**flw Serine/threonine-protein phosphatase beta isoform, Drosophila melanogaster**

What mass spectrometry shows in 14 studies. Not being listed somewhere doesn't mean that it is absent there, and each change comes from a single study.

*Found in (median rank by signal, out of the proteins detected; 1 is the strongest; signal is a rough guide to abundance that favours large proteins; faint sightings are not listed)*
* head [rank 720 of 5300 (3 studies, 660 to 980)]
* S2R+ cells [rank 1400 of 4200 (1 study)]
* larva [rank 2000 of 5100 (2 studies, 790 to 3100)]
* whole body [rank 1900 of 4900 (2 studies, 1900 to 2000)]
* preblastoderm embryo extract [rank 1500 of 2500 (1 study)]
* prepupa [rank 2600 of 6900 (1 study)]
* midgut [rank 1600 of 2400 (1 study)]
* testis [rank 3500 of 5700 (1 study)]

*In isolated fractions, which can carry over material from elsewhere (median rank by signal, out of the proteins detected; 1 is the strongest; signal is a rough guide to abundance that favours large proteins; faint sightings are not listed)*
* embryo, nucleus [rank 950 of 3600 (1 study)]

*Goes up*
* P. entomophila infection (6 h) vs uninfected — dissected guts of adult male Drosophila melanogaster — 1.5x (n=5)
* P. entomophila infection (16 h) vs uninfected — dissected guts of adult male Drosophila melanogaster — 1.7x (n=5)
* P. entomophila infection (16 h) vs uninfected — dissected guts of adult female Drosophila melanogaster — 2.3x (n=5)
* salm knockdown vs wild type — indirect flight muscles of adult Drosophila melanogaster — 1.5x (n=2)

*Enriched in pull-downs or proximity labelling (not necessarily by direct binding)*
* anti-BRP immunoprecipitation vs IgG control — immunoprecipitates from synaptosome preparations of adult Drosophila melanogaster heads — 8.2x (n=4)

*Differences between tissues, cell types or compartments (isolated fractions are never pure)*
* jump muscle vs flight muscle — Drosophila melanogaster — 1.6x higher (n=2)